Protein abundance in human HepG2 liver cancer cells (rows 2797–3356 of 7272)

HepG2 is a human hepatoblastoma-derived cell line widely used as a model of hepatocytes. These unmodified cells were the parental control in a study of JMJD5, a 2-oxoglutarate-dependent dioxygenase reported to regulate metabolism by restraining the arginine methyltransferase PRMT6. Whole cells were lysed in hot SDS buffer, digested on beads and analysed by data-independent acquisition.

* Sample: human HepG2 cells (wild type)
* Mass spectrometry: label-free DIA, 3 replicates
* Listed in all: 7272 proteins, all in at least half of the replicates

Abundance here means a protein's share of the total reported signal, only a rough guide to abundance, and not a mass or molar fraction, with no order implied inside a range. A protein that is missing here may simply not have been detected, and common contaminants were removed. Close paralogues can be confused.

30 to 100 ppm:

| gene name | accession |
| --- | --- |
| AACS | Q86V21 |
| ABCC2 | Q92887 |
| ABHD14B | Q96IU4 |
| ACTR10 | Q9NZ32 |
| ACTR1B | P42025 |
| ADAM10 | O14672 |
| AGK | Q53H12 |
| ALDH1L1 | O75891 |
| AMOTL2 | Q9Y2J4 |
| AP2A2 | O94973 |
| AP2M1 | Q96CW1 |
| AP2S1 | P53680 |
| ARHGEF11 | O15085 |
| ARHGEF7 | Q14155 |
| ARL2BP | Q9Y2Y0 |
| ARL8B | Q9NVJ2 |
| ARSB | P15848 |
| ATL2 | Q8NHH9 |
| ATP2B2 | Q01814 |
| ATP2C1 | P98194 |
| ATXN10 | Q9UBB4 |
| AURKAIP1 | Q9NWT8 |
| AVEN | Q9NQS1 |
| BAIAP2 | Q9UQB8 |
| BUD23 | O43709 |
| C19orf25 | E7EP72 |
| C19orf53 | Q9UNZ5 |
| C1orf52 | Q8N6N3 |
| C4BPA | P04003 |
| C5orf22 | Q49AR2 |
| CALCOCO1 | Q9P1Z2 |
| CARS2 | Q9HA77 |
| CBX8 | Q9HC52 |
| CCDC127 | Q96BQ5 |
| CCDC51 | Q96ER9 |
| CCDC85B | Q15834 |
| CDK2 | P24941 |
| CEBPA | P49715 |
| CEP85 | Q6P2H3 |
| CERT1 | Q9Y5P4 |
| CHCHD6 | Q9BRQ6 |
| CHFR | Q96EP1 |
| CHID1 | Q9BWS9 |
| CHMP2B | Q9UQN3 |
| CIP2A | Q8TCG1 |
| CLPB | Q9H078 |
| CLU | P10909 |
| CMIP | Q8IY22 |
| CNPY4 | Q8N129 |
| COASY | Q13057 |
| COG6 | Q9Y2V7 |
| COL18A1 | P39060 |
| COPG2 | Q9UBF2 |
| COQ8A | Q8NI60 |
| CRELD2 | Q6UXH1 |
| CSK | P41240 |
| CTDP1 | Q9Y5B0 |
| CUL1 | Q13616 |
| CUL4B | Q13620 |
| CWC27 | Q6UX04 |
| CYBC1 | J3QKZ6 |
| CYP2W1 | Q8TAV3 |
| DCTN6 | O00399 |
| DDX20 | Q9UHI6 |
| DHRS1 | Q96LJ7 |
| DHRS11 | Q6UWP2 |
| DHRS7 | Q9Y394 |
| DHX33 | Q9H6R0 |
| DIMT1 | Q9UNQ2 |
| DLK1 | P80370 |
| DNAJB12 | Q9NXW2 |
| DTNBP1 | Q96EV8 |
| DUSP12 | Q9UNI6 |
| EAPP | Q56P03 |
| EDRF1 | Q3B7T1 |
| EIF2B4 | Q9UI10 |
| EIF2B5 | Q13144 |
| EIF4E2 | O60573 |
| ELOB | Q15370 |
| EMC4 | Q5J8M3 |
| EPB41L5 | Q9HCM4 |
| ERBB2 | P04626 |
| EXOC7 | Q9UPT5 |
| FADS1 | O60427 |
| FADS2 | O95864 |
| FAM120A | Q9NZB2 |
| FTH1 | P02794 |
| FXN | Q16595 |
| GAN | Q9H2C0 |
| GATB | O75879 |
| GATD1 | Q8NB37 |
| GCA | P28676 |
| GDF15 | Q99988 |
| GFER | P55789 |
| GGA2 | Q9UJY4 |
| GM2A | P17900 |
| GMPPB | Q9Y5P6 |
| GOLGA1 | Q92805 |
| GOLGA4 | Q13439 |
| GOLM2 | Q6P4E1 |
| GOLPH3 | Q9H4A6 |
| GSK3A | P49840 |
| GSTT1 | P30711 |
| GTF3C3 | Q9Y5Q9 |
| GTPBP1 | O00178 |
| HDHD2 | Q9H0R4 |
| HSD17B2 | P37059 |
| HSPA14 | Q0VDF9 |
| HTATSF1 | O43719 |
| ITGA6 | P23229 |
| KAT2A | Q92830 |
| KHDRBS3 | O75525 |
| KIF21A | Q7Z4S6 |
| KIF23 | A0A7I2V5Y5 |
| KPNA4 | O00629 |
| KTI12 | Q96EK9 |
| LCMT1 | Q9UIC8 |
| LLGL1 | Q15334 |
| LNPEP | Q9UIQ6 |
| LYRM1 | O43325 |
| MACF1 | H3BPE1 |
| MAPK14 | Q16539 |
| MFAP1 | P55081 |
| MFN2 | O95140 |
| MIA2 | Q96PC5 |
| MIPEP | Q99797 |
| MORF4L2 | Q15014 |
| MPC1 | Q9Y5U8 |
| MPDU1 | O75352 |
| MRPL35 | Q9NZE8 |
| MRPS30 | Q9NP92 |
| MSH3 | P20585 |
| MTX2 | O75431 |
| MYO18A | Q92614 |
| NAA20 | P61599 |
| NADK2 | Q4G0N4 |
| NCBP2AS2 | Q69YL0 |
| NCOA4 | Q13772 |
| NDUFV3 | P56181 |
| NLN | Q9BYT8 |
| NOC4L | Q9BVI4 |
| NOL8 | Q76FK4 |
| NUBPL | Q8TB37 |
| NUDT9 | Q9BW91 |
| OVCA2 | Q8WZ82 |
| OXSR1 | O95747 |
| PAK4 | O96013 |
| PARD6B | Q9BYG5 |
| PAXBP1 | Q9Y5B6 |
| PCCA | P05165 |
| PDCL3 | Q9H2J4 |
| PEX11B | O96011 |
| PHACTR4 | Q8IZ21 |
| PHAX | Q9H814 |
| PHF3 | Q92576 |
| PIH1D1 | Q9NWS0 |
| PIP4K2B | P78356 |
| PISD | Q9UG56 |
| PITPNA | Q00169 |
| PLBD2 | Q8NHP8 |
| POLR2F | P61218 |
| POLRMT | O00411 |
| POP7 | O75817 |
| PPIC | P45877 |
| PPIL2 | Q13356 |
| PPIL3 | Q9H2H8 |
| PPP4R2 | Q9NY27 |
| PREP | P48147 |
| PRKAA1 | Q13131 |
| PRKCD | Q05655 |
| PRORP | O15091 |
| PTBP3 | O95758 |
| PTPMT1 | Q8WUK0 |
| PTPN2 | P17706 |
| PTPN9 | P43378 |
| PURB | Q96QR8 |
| RAB2A | P61019 |
| RACGAP1 | Q9H0H5 |
| RFC2 | P35250 |
| RFC3 | P40938 |
| RFFL | Q8WZ73 |
| RGPD3 | A6NKT7 |
| RIMOC1 | A6NDU8 |
| RNF31 | Q96EP0 |
| RRM2 | P31350 |
| SAC3D1 | A6NKF1 |
| SCYL1 | Q96KG9 |
| SEL1L | Q9UBV2 |
| SENP7 | Q9BQF6 |
| SESTD1 | Q86VW0 |
| SETD3 | Q86TU7 |
| SKI | P12755 |
| SLAIN2 | Q9P270 |
| SLC25A10 | F6RGN5 |
| SLC25A22 | Q9H936 |
| SLC27A2 | O14975 |
| SMN1 | Q16637 |
| SNAPC1 | Q16533 |
| SNX9 | Q9Y5X1 |
| SORBS1 | Q9BX66 |
| SORT1 | Q99523 |
| SRBD1 | Q8N5C6 |
| STAMBP | O95630 |
| STAT3 | P40763 |
| STX12 | Q86Y82 |
| STX5 | Q13190 |
| SUGT1 | Q9Y2Z0 |
| TACC1 | O75410 |
| TACC3 | Q9Y6A5 |
| TAOK3 | Q9H2K8 |
| TGM2 | P21980 |
| THOC2 | Q8NI27 |
| TIMP3 | P35625 |
| TJP1 | A0A087X0K9 |
| TLN2 | Q9Y4G6 |
| TMA7 | Q9Y2S6 |
| TMED7 | Q9Y3B3 |
| TMEM109 | Q9BVC6 |
| TPX2 | Q9ULW0 |
| TRIM15 | Q9C019 |
| TRIP12 | Q14669 |
| TSN | Q15631 |
| TSNAX | Q99598 |
| TSSC4 | Q9Y5U2 |
| TYMS | P04818 |
| UBE2L6 | O14933 |
| UBR5 | O95071 |
| UCK2 | Q9BZX2 |
| UGT2B7 | P16662 |
| UNC119B | A6NIH7 |
| USE1 | Q9NZ43 |
| VMA22 | Q96NT0 |
| VPS37C | A5D8V6 |
| WASHC5 | Q12768 |
| WDHD1 | O75717 |
| WDR36 | Q8NI36 |
| WDR46 | O15213 |
| XAB2 | Q9HCS7 |
| XPNPEP1 | Q9NQW7 |
| YAP1 | P46937 |
| YTHDF3 | Q7Z739 |
| ZC3H18 | Q86VM9 |
| ZFP36L2 | P47974 |
| ZW10 | O43264 |

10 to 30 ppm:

| gene name | accession |
| --- | --- |
| ABCB10 | Q9NRK6 |
| ABCD3 | P28288 |
| ABRAXAS2 | Q15018 |
| ACSM2B | Q68CK6 |
| ACTN2 | P35609 |
| ADD3 | Q9UEY8 |
| AGO2 | Q9UKV8 |
| AGPAT5 | Q9NUQ2 |
| AGR2 | O95994 |
| AIDA | Q96BJ3 |
| AIF1L | Q9BQI0 |
| AIFM2 | Q9BRQ8 |
| AKAP8 | O43823 |
| AKAP9 | Q99996 |
| ALCAM | Q13740 |
| ALG1 | Q9BT22 |
| ANAPC16 | Q96DE5 |
| ANAPC7 | Q9UJX3 |
| ANKRD17 | O75179 |
| ANKRD28 | O15084 |
| ANXA2 | P07355 |
| ANXA3 | P12429 |
| AP1G1 | O43747 |
| AP3M1 | Q9Y2T2 |
| ARF1 | P84077 |
| ARFGEF1 | Q9Y6D6 |
| ARFGEF2 | Q9Y6D5 |
| ARID2 | Q68CP9 |
| ARL2 | P36404 |
| ARL6IP4 | Q66PJ3 |
| ARRB1 | P49407 |
| ATAD3B | Q5T9A4 |
| ATG4B | Q9Y4P1 |
| ATG9A | Q7Z3C6 |
| ATP2B4 | P23634 |
| ATRN | O75882 |
| ATXN2 | A0A2R8YDM9 |
| AXIN2 | Q9Y2T1 |
| BACC1 | Q8IXM2 |
| BPNT2 | Q9NX62 |
| BRD4 | O60885 |
| BTN2A1 | Q7KYR7 |
| C11orf68 | Q9H3H3 |
| C8orf33 | Q9H7E9 |
| CAMSAP3 | Q9P1Y5 |
| CAP2 | P40123 |
| CARS1 | P49589 |
| CBR4 | Q8N4T8 |
| CCDC93 | Q567U6 |
| CDC23 | Q9UJX2 |
| CDC37L1 | Q7L3B6 |
| CDH2 | P19022 |
| CDK5 | Q00535 |
| CDK9 | P50750 |
| CDKN1A | P38936 |
| CDKN2AIP | Q9NXV6 |
| CENPF | P49454 |
| CHD1L | Q86WJ1 |
| CISD1 | Q9NZ45 |
| CLASP1 | Q7Z460 |
| CLIP1 | P30622 |
| CMC2 | Q9NRP2 |
| CORO2A | Q92828 |
| CPS1 | P31327 |
| CREBBP | Q92793 |
| CRIPT | Q9P021 |
| CSNK1D | P48730 |
| CUL3 | Q13618 |
| CUL5 | Q93034 |
| DARS2 | Q6PI48 |
| DAXX | Q9UER7 |
| DDA1 | Q9BW61 |
| DDB2 | Q92466 |
| DDC | P20711 |
| DHCR7 | Q9UBM7 |
| DRG2 | P55039 |
| DTNA | Q9Y4J8 |
| DYNC1LI1 | Q9Y6G9 |
| ECD | O95905 |
| EDC3 | Q96F86 |
| EIF2B1 | Q14232 |
| ELMO2 | Q96JJ3 |
| ELOA | Q14241 |
| EMC2 | Q15006 |
| EP400 | Q96L91 |
| EPHA2 | P29317 |
| EPHB4 | Q96L35 |
| ERCC6 | Q03468 |
| ERLEC1 | Q96DZ1 |
| FAS | P25445 |
| FASTKD2 | Q9NYY8 |
| FERMT2 | Q96AC1 |
| FKBP15 | Q5T1M5 |
| FNTA | P49354 |
| FOXO3B | A0A2Z4LIS9 |
| GAK | O14976 |
| GALT | P07902 |
| GATA4 | P43694 |
| GET4 | Q7L5D6 |
| GGCX | P38435 |
| GGPS1 | O95749 |
| GMEB2 | Q9UKD1 |
| GNL1 | P36915 |
| GOSR2 | O14653 |
| GPAA1 | O43292 |
| GPATCH1 | Q9BRR8 |
| GPATCH4 | Q5T3I0 |
| GPATCH8 | Q9UKJ3 |
| GPKOW | Q92917 |
| GRK2 | P25098 |
| GSK3B | P49841 |
| GTF2A1 | P52655 |
| GTF2H2/GTF2H2C | Q13888 |
| GUCD1 | Q96NT3 |
| HAUS6 | Q7Z4H7 |
| HBS1L | Q9Y450 |
| HELLS | Q9NRZ9 |
| HEXA | P06865 |
| HIGD2A | Q9BW72 |
| HIP1R | O75146 |
| HMGA1 | P17096 |
| HPS6 | Q86YV9 |
| HYPK | Q9NX55 |
| IBA57 | Q5T440 |
| INO80C | Q6PI98 |
| IQSEC1 | A0A3B3IRZ4 |
| IREB2 | P48200 |
| ISY1 | Q9ULR0 |
| ITCH | Q96J02 |
| ITM2B | Q9Y287 |
| JAK1 | P23458 |
| KANK4 | Q5T7N3 |
| KAT8 | Q9H7Z6 |
| KCTD5 | Q9NXV2 |
| KIF2A | O00139 |
| KPNA1 | P52294 |
| LARP4B | Q92615 |
| LARP7 | Q4G0J3 |
| LARS2 | Q15031 |
| LGALSL | Q3ZCW2 |
| LLGL2 | Q6P1M3 |
| LRP1 | Q07954 |
| LSR | Q86X29 |
| MADD | Q8WXG6 |
| MAIP1 | Q8WWC4 |
| MAP1B | P46821 |
| MBD2 | Q9UBB5 |
| MEA1 | A0A2R8Y7W8 |
| METTL5 | Q9NRN9 |
| MGA | H3BU53 |
| MIS18A | Q9NYP9 |
| MKI67 | P46013 |
| MKKS | Q9HB66 |
| MKRN2 | Q9H000 |
| MPHOSPH8 | Q99549 |
| MPV17L | Q2QL34 |
| MRM3 | Q9HC36 |
| MRPL10 | Q7Z7H8 |
| MRPL32 | Q9BYC8 |
| MRPL54 | Q6P161 |
| MT-CO2 | P00403 |
| MTX1 | Q13505 |
| MYEF2 | A0A0A0MR39 |
| MYO6 | Q9UM54 |
| NADK | O95544 |
| NCKAP1 | Q9Y2A7 |
| NDUFA3 | O95167 |
| NDUFAF7 | Q7L592 |
| NELFB | Q8WX92 |
| NFXL1 | Q6ZNB6 |
| NFYC | Q13952 |
| NGDN | Q8NEJ9 |
| NGRN | Q9NPE2 |
| NOC3L | Q8WTT2 |
| NOL9 | Q5SY16 |
| NOP53 | Q9NZM5 |
| NSUN4 | Q96CB9 |
| NUP155 | O75694 |
| NUP37 | Q8NFH4 |
| NUP43 | Q8NFH3 |
| OARD1 | Q9Y530 |
| OBSL1 | O75147 |
| OCLN | Q16625 |
| ORC2 | Q13416 |
| ORM2 | P19652 |
| OSBPL9 | Q96SU4 |
| OTUD4 | Q01804 |
| PAK1IP1 | Q9NWT1 |
| PARN | O95453 |
| PAXX | Q9BUH6 |
| PDS5B | Q9NTI5 |
| PDSS2 | Q86YH6 |
| PDZD11 | Q5EBL8 |
| PEA15 | Q15121 |
| PGPEP1 | Q9NXJ5 |
| PHF23 | Q9BUL5 |
| PHYH | O14832 |
| PKN2 | Q16513 |
| PLCH1 | Q4KWH8 |
| PLEKHA5 | Q9HAU0 |
| PLEKHA7 | A0A8V8TMS3 |
| PLGRKT | Q9HBL7 |
| PLXNB2 | O15031 |
| PNKD | Q8N490 |
| POLE | Q07864 |
| POLR2D | O15514 |
| POP1 | Q99575 |
| PPIP5K2 | A0A8V8TMN4 |
| PPP2R2A | P63151 |
| PPP4R3B | Q5MIZ7 |
| PPWD1 | Q96BP3 |
| PRCC | Q92733 |
| PRKAR1B | P31321 |
| PRKCI | P41743 |
| PTPRK | Q15262 |
| PTRH1 | Q86Y79 |
| PUDP | Q08623 |
| PYCR3 | Q53H96 |
| RAB23 | Q9ULC3 |
| RAB35 | Q15286 |
| RAB3GAP1 | Q15042 |
| RABEPK | Q7Z6M1 |
| RABGGTB | P53611 |
| RARS2 | Q5T160 |
| RBBP6 | Q7Z6E9 |
| RBM26 | Q5T8P6 |
| RBM5 | P52756 |
| RBM7 | Q9Y580 |
| RBP1 | P09455 |
| RCL1 | Q9Y2P8 |
| RDH10 | Q8IZV5 |
| REEP5 | Q00765 |
| RETSAT | Q6NUM9 |
| RFC5 | P40937 |
| RHOT1 | Q8IXI2 |
| RMI2 | Q96E14 |
| RNASEH2A | O75792 |
| RNF7 | Q9UBF6 |
| RPP30 | P78346 |
| RPS27L | Q71UM5 |
| RPS6KA1 | Q15418 |
| RPUSD3 | Q6P087 |
| RSRC2 | Q7L4I2 |
| RTF1 | Q92541 |
| RTF2 | Q9BY42 |
| RTKN | Q9BST9 |
| SAMM50 | Q9Y512 |
| SAP30BP | Q9UHR5 |
| SAT2 | Q96F10 |
| SDAD1 | Q9NVU7 |
| SERPINA3 | P01011 |
| SERPINA5 | P05154 |
| SH3PXD2A | Q5TCZ1 |
| SIK3 | H0Y4E8 |
| SLC12A9 | Q9BXP2 |
| SLC25A33 | Q9BSK2 |
| SMAD2 | Q15796 |
| SNRNP27 | Q8WVK2 |
| SNX17 | Q15036 |
| SPAST | Q9UBP0 |
| SPC24 | Q8NBT2 |
| SPECC1L | Q69YQ0 |
| SREK1 | Q8WXA9 |
| SRFBP1 | Q8NEF9 |
| STIM1 | Q13586 |
| STK24 | Q9Y6E0 |
| STT3B | Q8TCJ2 |
| STXBP2 | Q15833 |
| SUDS3 | Q9H7L9 |
| SULT1C2 | O00338 |
| SUPV3L1 | Q8IYB8 |
| SWAP70 | Q9UH65 |
| TAB1 | Q15750 |
| TAF1 | P21675 |
| TAF4 | O00268 |
| TANGO6 | Q9C0B7 |
| TAP1 | Q03518 |
| TATDN1 | Q6P1N9 |
| TCF25 | Q9BQ70 |
| TDRD7 | Q8NHU6 |
| TERF2 | Q15554 |
| TFIP11 | Q9UBB9 |
| TMT1B | Q6UX53 |
| TOX4 | O94842 |
| TPRN | Q4KMQ1 |
| TRIM56 | Q9BRZ2 |
| TRIP10 | Q15642 |
| TRIP11 | Q15643 |
| TRIR | Q9BQ61 |
| TRMT1L | Q7Z2T5 |
| TTC27 | Q6P3X3 |
| UBAP2 | Q5T6F2 |
| UBE2C | O00762 |
| UBE2D1/UBE2D4 | P51668 |
| UBFD1 | O14562 |
| UBP1 | Q9NZI7 |
| UIMC1 | Q96RL1 |
| UPF2 | Q9HAU5 |
| UQCC6 | Q69YU5 |
| USP36 | Q9P275 |
| UTP20 | O75691 |
| UXS1 | Q8NBZ7 |
| VAV2 | P52735 |
| VKORC1 | Q9BQB6 |
| WDR55 | Q9H6Y2 |
| WDR74 | Q6RFH5 |
| WDR75 | Q8IWA0 |
| WWP2 | O00308 |
| YES1 | P07947 |
| YLPM1 | P49750 |
| YTHDC1 | J3QR07 |
| ZFR | Q96KR1 |
| ZMAT3 | Q9HA38 |
| ZMYM3 | Q14202 |
| ZNHIT6 | Q9NWK9 |
| ZZZ3 | Q8IYH5 |